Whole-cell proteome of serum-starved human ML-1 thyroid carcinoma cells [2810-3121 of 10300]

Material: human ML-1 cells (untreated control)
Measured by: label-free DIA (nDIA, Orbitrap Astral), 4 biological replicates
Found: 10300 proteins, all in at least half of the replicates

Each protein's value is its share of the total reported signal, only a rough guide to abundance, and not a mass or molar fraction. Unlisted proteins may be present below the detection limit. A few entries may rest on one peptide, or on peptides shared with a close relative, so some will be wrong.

C8orf33, UPF0488 protein C8orf33 | 48 ppm
VWA8, von Willebrand factor A domain-containing protein 8 | 48 ppm
HECTD1, E3 ubiquitin-protein ligase HECTD1 | 48 ppm
NTMT1, N-terminal Xaa-Pro-Lys N-methyltransferase 1 | 48 ppm
DIP2B, Disco-interacting protein 2 homolog B | 48 ppm
CUL5, Cullin-5 | 48 ppm
PSMG2, Proteasome assembly chaperone 2 | 48 ppm
CCDC22, Coiled-coil domain-containing protein 22 | 47 ppm
ENY2, Transcription and mRNA export factor ENY2 | 47 ppm
CDH1, Cadherin-1 | 47 ppm
SLC35E3, Solute carrier family 35 member E3 | 47 ppm
FUNDC2, FUN14 domain-containing protein 2 | 47 ppm
SHC1, SHC-transforming protein 1 | 47 ppm
POLR1A, DNA-directed RNA polymerase I subunit RPA1 | 47 ppm
MEAK7, MTOR-associated protein MEAK7 | 47 ppm
SH3BP4, SH3 domain-binding protein 4 | 47 ppm
PCM1, Pericentriolar material 1 protein | 47 ppm
PRKAG2, 5'-AMP-activated protein kinase subunit gamma-2 | 47 ppm
FNDC3B, Fibronectin type III domain-containing protein 3B | 47 ppm
RBM42, RNA-binding protein 42 | 47 ppm
MRPL20, Large ribosomal subunit protein bL20m | 47 ppm
SRPK2, SRSF protein kinase 2 | 47 ppm
ERGIC3, Endoplasmic reticulum-Golgi intermediate compartment protein 3 | 47 ppm
ALDH4A1, Delta-1-pyrroline-5-carboxylate dehydrogenase, mitochondrial | 47 ppm
BCR, Breakpoint cluster region protein | 47 ppm
RRP15, RRP15-like protein | 47 ppm
CEBPZ, CCAAT/enhancer-binding protein zeta | 47 ppm
DRG2, Developmentally-regulated GTP-binding protein 2 | 47 ppm
AACS, Acetoacetyl-CoA synthetase | 47 ppm
GCDH, Glutaryl-CoA dehydrogenase, mitochondrial | 47 ppm
PWP1, Periodic tryptophan protein 1 homolog | 47 ppm
DTD1, D-aminoacyl-tRNA deacylase 1 | 47 ppm
WASH3P/WASH2P, Putative WAS protein family homolog 3 | 47 ppm
TBK1, Serine/threonine-protein kinase TBK1 | 47 ppm
POLA1, DNA polymerase alpha catalytic subunit | 47 ppm
CSNK1D, Casein kinase I isoform delta | 47 ppm
SF3B5, Splicing factor 3B subunit 5 | 47 ppm
ETHE1, Persulfide dioxygenase ETHE1, mitochondrial | 47 ppm
GTF3C4, General transcription factor 3C polypeptide 4 | 47 ppm
EIF4EBP1, Eukaryotic translation initiation factor 4E-binding protein 1 | 47 ppm
ISLR, Immunoglobulin superfamily containing leucine-rich repeat protein | 47 ppm
RASA1, Ras GTPase-activating protein 1 | 47 ppm
MXRA8, Matrix remodeling-associated protein 8 | 47 ppm
DDX10, Probable ATP-dependent RNA helicase DDX10 | 47 ppm
RAB32, Ras-related protein Rab-32 | 47 ppm
STAM, Signal transducing adapter molecule 1 | 47 ppm
CRAT, Carnitine O-acetyltransferase | 47 ppm
CRYZL1, Quinone oxidoreductase-like protein 1 | 47 ppm
SLC39A14, Metal cation symporter ZIP14 | 47 ppm
TYMS, Thymidylate synthase | 47 ppm
ACSL1, Long-chain-fatty-acid--CoA ligase 1 | 47 ppm
PPP1R8, Nuclear inhibitor of protein phosphatase 1 | 46 ppm
FMNL2, Formin-like protein 2 | 46 ppm
PALS2, Protein PALS2 | 46 ppm
ELMO2, Engulfment and cell motility protein 2 | 46 ppm
PELO, Protein pelota homolog | 46 ppm
DCAKD, Dephospho-CoA kinase domain-containing protein | 46 ppm
PYM1, Partner of Y14 and mago | 46 ppm
ITGA1, Integrin alpha-1 | 46 ppm
GLMN, Glomulin | 46 ppm
PGGT1B, Geranylgeranyl transferase type-1 subunit beta | 46 ppm
SUN2, SUN domain-containing protein 2 | 46 ppm
RCL1, RNA 3'-terminal phosphate cyclase-like protein | 46 ppm
SCAF4, SR-related and CTD-associated factor 4 | 46 ppm
B4GALT1, Beta-1,4-galactosyltransferase 1 | 46 ppm
ITSN1, Intersectin-1 | 46 ppm
NDUFA7, NADH dehydrogenase [ubiquinone] 1 alpha subcomplex subunit 7 | 46 ppm
FNDC3A, Fibronectin type-III domain-containing protein 3A | 46 ppm
EXOC3, Exocyst complex component 3 | 46 ppm
NCAPH, Condensin complex subunit 2 | 46 ppm
RPIA, Ribose-5-phosphate isomerase | 46 ppm
INTS3, Integrator complex subunit 3 | 46 ppm
PXN, Paxillin | 46 ppm
PRKCI, Protein kinase C iota type | 46 ppm
COX20, Cytochrome c oxidase assembly protein COX20, mitochondrial | 46 ppm
CD276, CD276 antigen | 46 ppm
LAMTOR4, Ragulator complex protein LAMTOR4 | 46 ppm
UTP20, Small subunit processome component 20 homolog | 46 ppm
PPAN, Suppressor of SWI4 1 homolog | 46 ppm
CNOT10, CCR4-NOT transcription complex subunit 10 | 46 ppm
EPCAM, Epithelial cell adhesion molecule | 46 ppm
SYNPO, Synaptopodin | 46 ppm
SYNJ2BP, Synaptojanin-2-binding protein | 46 ppm
SCRN3, Secernin-3 | 46 ppm
GOLPH3, Golgi phosphoprotein 3 | 46 ppm
CCDC43, Coiled-coil domain-containing protein 43 | 46 ppm
TPD52L1, Tumor protein D53 | 45 ppm
VPS26B, Vacuolar protein sorting-associated protein 26B | 45 ppm
RRP1B, Ribosomal RNA processing protein 1 homolog B | 45 ppm
NEDD4L, E3 ubiquitin-protein ligase NEDD4-like | 45 ppm
RBM34, RNA-binding protein 34 | 45 ppm
ARHGEF40, Rho guanine nucleotide exchange factor 40 | 45 ppm
SFN, 14-3-3 protein sigma | 45 ppm
AATF, Protein AATF | 45 ppm
RAD21, Double-strand-break repair protein rad21 homolog | 45 ppm
DR1, Protein Dr1 | 45 ppm
PARVA, Alpha-parvin | 45 ppm
PYCR3, Pyrroline-5-carboxylate reductase 3 | 45 ppm
TBC1D10B, TBC1 domain family member 10B | 45 ppm
HARS2, Histidine--tRNA ligase, mitochondrial | 45 ppm
TRIOBP, TRIO and F-actin-binding protein | 45 ppm
CLCC1, Chloride channel CLIC-like protein 1 | 45 ppm
DNAH5, Dynein axonemal heavy chain 5 | 45 ppm
UBE2Z, Ubiquitin-conjugating enzyme E2 Z | 45 ppm
NUCKS1, Nuclear ubiquitous casein and cyclin-dependent kinase substrate 1 | 45 ppm
YIF1A, Protein YIF1A | 45 ppm
RBFOX2, RNA binding protein fox-1 homolog 2 | 45 ppm
NELFCD, Negative elongation factor C/D | 45 ppm
ERBIN, Erbin | 45 ppm
TUBGCP2, Gamma-tubulin complex component 2 | 45 ppm
GOSR2, Golgi SNAP receptor complex member 2 | 45 ppm
ACTBL2, Beta-actin-like protein 2 | 45 ppm
LMF2, Lipase maturation factor 2 | 45 ppm
AFG2A, ATPase family gene 2 protein homolog A | 45 ppm
RBPJ, Recombining binding protein suppressor of hairless | 45 ppm
UBE4B, Ubiquitin conjugation factor E4 B | 45 ppm
TAP1, Antigen peptide transporter 1 | 45 ppm
DHFR, Dihydrofolate reductase | 45 ppm
OCRL, Inositol polyphosphate 5-phosphatase OCRL | 45 ppm
MRPL13, Large ribosomal subunit protein uL13m | 45 ppm
SRSF5, Serine/arginine-rich splicing factor 5 | 45 ppm
CDK12, Cyclin-dependent kinase 12 | 45 ppm
ALDH16A1, Aldehyde dehydrogenase family 16 member A1 | 45 ppm
PUM1, Pumilio homolog 1 | 45 ppm
GRIPAP1, GRIP1-associated protein 1 | 45 ppm
SBNO2, Protein strawberry notch homolog 2 | 45 ppm
TEX10, Testis-expressed protein 10 | 45 ppm
CMC2, COX assembly mitochondrial protein 2 homolog | 45 ppm
GNAQ, Guanine nucleotide-binding protein G(q) subunit alpha | 45 ppm
BTAF1, TATA-binding protein-associated factor 172 | 45 ppm
COPS7B, COP9 signalosome complex subunit 7b | 45 ppm
SWAP70, Switch-associated protein 70 | 44 ppm
DHRS3, Short-chain dehydrogenase/reductase 3 | 44 ppm
RBBP5, Retinoblastoma-binding protein 5 | 44 ppm
NDUFA3, NADH dehydrogenase [ubiquinone] 1 alpha subcomplex subunit 3 | 44 ppm
MORF4L2, Mortality factor 4-like protein 2 | 44 ppm
PEX19, Peroxisomal biogenesis factor 19 | 44 ppm
SNAPIN, SNARE-associated protein Snapin | 44 ppm
ATG7, Ubiquitin-like modifier-activating enzyme ATG7 | 44 ppm
DHX38, Pre-mRNA-splicing factor ATP-dependent RNA helicase PRP16 | 44 ppm
DBR1, Lariat debranching enzyme | 44 ppm
MRPL28, Large ribosomal subunit protein bL28m | 44 ppm
SETD7, Histone-lysine N-methyltransferase SETD7 | 44 ppm
SORBS3, Vinexin | 44 ppm
C11orf68, UPF0696 protein C11orf68 | 44 ppm
NMI, N-myc-interactor | 44 ppm
TOMM5, Mitochondrial import receptor subunit TOM5 homolog | 44 ppm
NEU1, Sialidase-1 | 44 ppm
LRRC57, Leucine-rich repeat-containing protein 57 | 44 ppm
WIPF2, WAS/WASL-interacting protein family member 2 | 44 ppm
ADGB, Androglobin | 44 ppm
LRRC1, Leucine-rich repeat-containing protein 1 | 44 ppm
TGFBI, Transforming growth factor-beta-induced protein ig-h3 | 44 ppm
ATL1, Atlastin-1 | 44 ppm
CPSF2, Cleavage and polyadenylation specificity factor subunit 2 | 44 ppm
LIMS1, LIM and senescent cell antigen-like-containing domain protein 1 | 44 ppm
NIF3L1, NIF3-like protein 1 | 44 ppm
PSMB9, Proteasome subunit beta type-9 | 44 ppm
UQCC2, Ubiquinol-cytochrome c reductase complex assembly factor 2 | 44 ppm
UBE2T, Ubiquitin-conjugating enzyme E2 T | 44 ppm
SEC23B, Protein transport protein Sec23B | 44 ppm
CD46, Membrane cofactor protein | 44 ppm
EXOC7, Exocyst complex component 7 | 44 ppm
BABAM2, BRISC and BRCA1-A complex member 2 | 44 ppm
GALK2, N-acetylgalactosamine kinase | 44 ppm
AIFM2, Ferroptosis suppressor protein 1 | 44 ppm
DHX29, ATP-dependent RNA helicase DHX29 | 44 ppm
DUSP12, Dual specificity protein phosphatase 12 | 44 ppm
GATAD2B, Transcriptional repressor p66-beta | 44 ppm
DHX8, ATP-dependent RNA helicase DHX8 | 44 ppm
RWDD1, RWD domain-containing protein 1 | 44 ppm
PPIG, Peptidyl-prolyl cis-trans isomerase G | 44 ppm
WDR75, WD repeat-containing protein 75 | 44 ppm
TATDN1, Deoxyribonuclease TATDN1 | 44 ppm
STX6, Syntaxin-6 | 44 ppm
METTL1, tRNA (guanine-N(7)-)-methyltransferase | 44 ppm
NIPSNAP3A, Protein NipSnap homolog 3A | 44 ppm
RAB9A, Ras-related protein Rab-9A | 44 ppm
CUX1, Homeobox protein cut-like 1 | 44 ppm
AARS2, Alanine--tRNA ligase, mitochondrial | 44 ppm
TBC1D24, TBC1 domain family member 24 | 44 ppm
PDE1A, Dual specificity calcium/calmodulin-dependent 3',5'-cyclic nucleotide phosphodiesterase 1A | 44 ppm
RAB23, Ras-related protein Rab-23 | 44 ppm
DAG1, Dystroglycan 1 | 44 ppm
NSUN5, 28S rRNA (cytosine-C(5))-methyltransferase | 44 ppm
HDHD5, Haloacid dehalogenase-like hydrolase domain-containing 5 | 44 ppm
SORBS2, Sorbin and SH3 domain-containing protein 2 | 43 ppm
PPP4R3A, Serine/threonine-protein phosphatase 4 regulatory subunit 3A | 43 ppm
ATP7A, Copper-transporting ATPase 1 | 43 ppm
SRPRA, Signal recognition particle receptor subunit alpha | 43 ppm
TBL1X, F-box-like/WD repeat-containing protein TBL1X | 43 ppm
NUFIP2, FMR1-interacting protein NUFIP2 | 43 ppm
NUP188, Nucleoporin NUP188 | 43 ppm
BCAT2, Branched-chain-amino-acid aminotransferase, mitochondrial | 43 ppm
TRMT6, tRNA (adenine(58)-N(1))-methyltransferase non-catalytic subunit TRM6 | 43 ppm
CREB1, Cyclic AMP-responsive element-binding protein 1 | 43 ppm
LARP4B, La-related protein 4B | 43 ppm
POGLUT3, Protein O-glucosyltransferase 3 | 43 ppm
AK4, Adenylate kinase 4, mitochondrial | 43 ppm
MIA3, Transport and Golgi organization protein 1 homolog | 43 ppm
LYAR, Cell growth-regulating nucleolar protein | 43 ppm
EIF2AK4, eIF-2-alpha kinase GCN2 | 43 ppm
LPCAT3, Lysophospholipid acyltransferase 5 | 43 ppm
TERF2IP, Telomeric repeat-binding factor 2-interacting protein 1 | 43 ppm
UBE3A, Ubiquitin-protein ligase E3A | 43 ppm
NUDT3, Diphosphoinositol polyphosphate phosphohydrolase 1 | 43 ppm
RHOT1, Mitochondrial Rho GTPase 1 | 43 ppm
RCOR1, REST corepressor 1 | 43 ppm
EXOSC5, Exosome complex component RRP46 | 43 ppm
HSPB8, Heat shock protein beta-8 | 43 ppm
LARS2, Leucine--tRNA ligase, mitochondrial | 43 ppm
TRAF2, TNF receptor-associated factor 2 | 43 ppm
CCNK, Cyclin-K | 43 ppm
ALDH6A1, Methylmalonate-semialdehyde/malonate-semialdehyde dehydrogenase [acylating], mitochondrial | 43 ppm
GOLGA3, Golgin subfamily A member 3 | 43 ppm
RFT1, Man(5)GlcNAc(2)-PP-dolichol translocation protein RFT1 | 43 ppm
SCLY, Selenocysteine lyase | 43 ppm
PRKCA, Protein kinase C alpha type | 43 ppm
VPS45, Vacuolar protein sorting-associated protein 45 | 43 ppm
RBM27, RNA-binding protein 27 | 43 ppm
SHTN1, Shootin-1 | 43 ppm
ERMP1, Endoplasmic reticulum metallopeptidase 1 | 43 ppm
RNF20, E3 ubiquitin-protein ligase BRE1A | 43 ppm
UFSP2, Ufm1-specific protease 2 | 42 ppm
NUDT19, Acyl-coenzyme A diphosphatase NUDT19 | 42 ppm
TCAF1, TRPM8 channel-associated factor 1 | 42 ppm
PRPF38A, Pre-mRNA-splicing factor 38A | 42 ppm
TBC1D9B, TBC1 domain family member 9B | 42 ppm
EXOC6B, Exocyst complex component 6B | 42 ppm
SIL1, Nucleotide exchange factor SIL1 | 42 ppm
PIP4K2C, Phosphatidylinositol 5-phosphate 4-kinase type-2 gamma | 42 ppm
CELF1, CUGBP Elav-like family member 1 | 42 ppm
GMDS, GDP-mannose 4,6 dehydratase | 42 ppm
TPRKB, EKC/KEOPS complex subunit TPRKB | 42 ppm
NAB2, NGFI-A-binding protein 2 | 42 ppm
TRAPPC4, Trafficking protein particle complex subunit 4 | 42 ppm
DENND10P1, Putative DENN domain-containing protein 10 B | 42 ppm
DOCK9, Dedicator of cytokinesis protein 9 | 42 ppm
ASL, Argininosuccinate lyase | 42 ppm
DDX49, Probable ATP-dependent RNA helicase DDX49 | 42 ppm
GBP2, Guanylate-binding protein 2 | 42 ppm
EDC3, Enhancer of mRNA-decapping protein 3 | 42 ppm
HSP90AB4P, Putative heat shock protein HSP 90-beta 4 | 42 ppm
GABPA, GA-binding protein alpha chain | 42 ppm
CD55, Complement decay-accelerating factor | 42 ppm
EIPR1, EARP and GARP complex-interacting protein 1 | 42 ppm
ALG1, Chitobiosyldiphosphodolichol beta-mannosyltransferase | 42 ppm
HSDL1, Inactive hydroxysteroid dehydrogenase-like protein 1 | 42 ppm
MRPS25, Small ribosomal subunit protein mS25 | 42 ppm
PRCP, Lysosomal Pro-X carboxypeptidase | 42 ppm
PPIL4, Peptidyl-prolyl cis-trans isomerase-like 4 | 42 ppm
STK25, Serine/threonine-protein kinase 25 | 42 ppm
ACTR10, Actin-related protein 10 | 42 ppm
AHCTF1, Protein ELYS | 42 ppm
ABCA8, ABC-type organic anion transporter ABCA8 | 42 ppm
NUP54, Nucleoporin p54 | 42 ppm
PTP4A2, Protein tyrosine phosphatase type IVA 2 | 42 ppm
NF2, Merlin | 42 ppm
DCAF13, DDB1- and CUL4-associated factor 13 | 42 ppm
GINS3, DNA replication complex GINS protein PSF3 | 42 ppm
BRK1, Protein BRICK1 | 42 ppm
DIDO1, Death-inducer obliterator 1 | 42 ppm
PCYT2, Ethanolamine-phosphate cytidylyltransferase | 42 ppm
ARL15, ADP-ribosylation factor-like protein 15 | 42 ppm
EIF2B2, Translation initiation factor eIF2B subunit beta | 42 ppm
FKBP7, Peptidyl-prolyl cis-trans isomerase FKBP7 | 42 ppm
TMEM87A, Transmembrane protein 87A | 42 ppm
CLU, Clusterin | 42 ppm
RACGAP1, Rac GTPase-activating protein 1 | 42 ppm
NAT14, Probable N-acetyltransferase 14 | 42 ppm
POP7, Ribonuclease P protein subunit p20 | 42 ppm
MRPL10, Large ribosomal subunit protein uL10m | 42 ppm
RETSAT, All-trans-retinol 13,14-reductase | 42 ppm
SVIL, Supervillin | 41 ppm
TLE1, Transducin-like enhancer protein 1 | 41 ppm
NOL7, U3 small nucleolar RNA-associated protein NOL7 | 41 ppm
CHD7, Chromodomain-helicase-DNA-binding protein 7 | 41 ppm
NXF1, Nuclear RNA export factor 1 | 41 ppm
SURF1, Surfeit locus protein 1 | 41 ppm
NFKB1, Nuclear factor NF-kappa-B p105 subunit | 41 ppm
NUP210, Nuclear pore membrane glycoprotein 210 | 41 ppm
ABI1, Abl interactor 1 | 41 ppm
ADO, 2-aminoethanethiol dioxygenase | 41 ppm
HDAC2, Histone deacetylase 2 | 41 ppm
MT-CYB, Cytochrome b | 41 ppm
SEC14L2, SEC14-like protein 2 | 41 ppm
RRAGB, Ras-related GTP-binding protein B | 41 ppm
WAC, WW domain-containing adapter protein with coiled-coil | 41 ppm
ARFGEF2, Brefeldin A-inhibited guanine nucleotide-exchange protein 2 | 41 ppm
AMDHD2, N-acetylglucosamine-6-phosphate deacetylase | 41 ppm
MVK, Mevalonate kinase | 41 ppm
POLR2L, DNA-directed RNA polymerases I, II, and III subunit RPABC5 | 41 ppm
AGPAT2, 1-acyl-sn-glycerol-3-phosphate acyltransferase beta | 41 ppm
TNFAIP2, Tumor necrosis factor alpha-induced protein 2 | 41 ppm
MTA3, Metastasis-associated protein MTA3 | 41 ppm
MRPS18A, Large ribosomal subunit protein mL66 | 41 ppm
IGFBP4, Insulin-like growth factor-binding protein 4 | 41 ppm
SMS, Spermine synthase | 41 ppm
TRIP10, Cdc42-interacting protein 4 | 41 ppm
ANKFY1, Rabankyrin-5 | 41 ppm
ZMYND8, MYND-type zinc finger-containing chromatin reader ZMYND8 | 41 ppm
DPH5, Diphthine methyl ester synthase | 41 ppm
MMRN2, Multimerin-2 | 41 ppm, found in 3 of 4
PHAX, Phosphorylated adapter RNA export protein | 41 ppm
ITGB4, Integrin beta-4 | 41 ppm
ATP5F1E/ATP5F1EP2, ATP synthase F(1) complex subunit epsilon, mitochondrial | 41 ppm
SDSL, Serine dehydratase-like | 41 ppm
CDC23, Cell division cycle protein 23 homolog | 41 ppm
VPS13A, Intermembrane lipid transfer protein VPS13A | 41 ppm
POLR1G, DNA-directed RNA polymerase I subunit RPA34 | 41 ppm
MRPS31, Small ribosomal subunit protein mS31 | 41 ppm
SMYD5, Protein-lysine N-trimethyltransferase SMYD5 | 41 ppm